## LUC7B (AT5g17440/K3M16_10), Arabidopsis thaliana [Q940U9]

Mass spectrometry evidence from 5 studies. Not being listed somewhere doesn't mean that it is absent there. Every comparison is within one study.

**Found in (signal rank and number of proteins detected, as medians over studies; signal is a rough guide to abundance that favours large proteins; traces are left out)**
  mature pollen — rank 2300 of 3700 (1 study)
  seedling — rank 3000 of 5800 (1 study)
  whole plant — rank 4400 of 10000 (1 study)

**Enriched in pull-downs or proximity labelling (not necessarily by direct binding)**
  AtGRP7 RNA-bait pull-down vs empty beads, in pull-downs with beads from nucleoplasmic protein extract of Arabidopsis thaliana: 2.8x (n=4)
  U1 snRNA pull-down vs lacZ control oligonucleotide, in formaldehyde-crosslinked seedlings of Arabidopsis thaliana, snRNA pull-downs with biotinylated antisense oligonucleotides: quantified only in U1 snRNA (n=3)